**Mus musculus 5730507C01Rik (RIKEN cDNA 5730507C01 gene)**

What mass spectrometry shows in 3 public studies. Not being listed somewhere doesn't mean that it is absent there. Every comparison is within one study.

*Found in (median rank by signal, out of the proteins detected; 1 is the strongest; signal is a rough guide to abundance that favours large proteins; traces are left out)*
- embryonic stem cells  no. 4400 of 7200 (1 study)

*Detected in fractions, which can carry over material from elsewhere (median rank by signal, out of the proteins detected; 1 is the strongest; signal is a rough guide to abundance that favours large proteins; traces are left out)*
- embryonic stem cells, chromatin  no. 1600 of 7900 (1 study)

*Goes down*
- 72 h of epiblast-like cell induction vs untreated [mouse embryonic stem cells (E14TG2a) differentiated towards epiblast-like cells]: 2.2× (n=4)
- serum/LIF steady state vs 2iL ground state [mouse E14Tg2a embryonic stem cells]: 3.3× (n=3)
- epiblast-like stem cells (72 h) vs 2iL ground state [mouse E14Tg2a embryonic stem cells]: 4.3× (n=3)
- 2iL to serum/LIF for 1 day vs 2iL [mouse E14Tg2a embryonic stem cells]: 2.8× (n=3)
- 2iL to serum/LIF for 7 days vs 2iL [mouse E14Tg2a embryonic stem cells]: 4.3× (n=3)